# Mrgprf – Mas-related G-protein coupled receptor member F in Mus musculus

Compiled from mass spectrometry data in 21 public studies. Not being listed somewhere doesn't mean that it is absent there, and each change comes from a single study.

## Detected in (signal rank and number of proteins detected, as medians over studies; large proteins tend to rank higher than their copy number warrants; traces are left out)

  glomeruli | no. 1300 of 9700 (1 study)
  thoracic aorta | no. 1500 of 7900 (1 study)
  glomerulus | no. 1500 of 7400 (2 studies, 1300 to 1800)
  nucleus pulposus | no. 1400 of 4300 (1 study)
  cerebellum | no. 1800 of 6600 (3 studies, 420 to 2500)
  aortic root | no. 1100 of 2400 (1 study)
  kidney glomerulus | no. 2200 of 8800 (1 study)
  stomach | no. 2600 of 7700 (1 study)
  aorta | no. 1800 of 3100 (2 studies, 1000 to 2600)
  superior mesenteric artery | no. 1700 of 2400 (1 study)
  intestine | no. 4000 of 8000 (1 study)
  brain | no. 4600 of 6700 (1 study)
  colon | no. 5500 of 9400 (2 studies, 4000 to 7000)
  lung | no. 5400 of 8500 (2 studies)
  dorsal root ganglion | no. 5700 of 8800 (2 studies, 5300 to 6000)

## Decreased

  Zbed6 knockout vs wild type, in C2C12 mouse myoblast cells: 1.6-fold
  DSS colitis day 10 vs healthy, in decellularized extracellular matrix of colon from mice: 2.1-fold (n=5)
  smooth muscle-specific LRP1 knockout vs wild type, in superior mesenteric artery of 14-week-old mice: quantified only in wild type (n=4)

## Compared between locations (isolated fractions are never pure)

  cerebellum vs hippocampus, males, in Mus musculus synaptic membranes: quantified only in cerebellum male (n=4)